**CD630_22590 (Cupin domain protein) in Clostridioides difficile [Q185D2]**

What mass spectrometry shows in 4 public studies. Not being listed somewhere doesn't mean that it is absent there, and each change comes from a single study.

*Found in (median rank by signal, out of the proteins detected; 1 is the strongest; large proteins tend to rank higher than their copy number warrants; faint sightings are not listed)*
* cultured cells | no. 240 of 1600 (3 studies, 200 to 590)
* cultured cells (Clostridioides difficile with Agathobacter rectalis) | no. 400 of 1700 (1 study)

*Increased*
* Clostridioides difficile 630 grown anaerobically in mGAM medium; co-culture with Agathobacter rectalis vs mono-culture: 1.6× (n=4)

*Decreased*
* spores of Clostridioides difficile 630 vs vegetative cells of Clostridioides difficile 630 grown in culture; spores vs vegetative cells: 1.9× (n=3)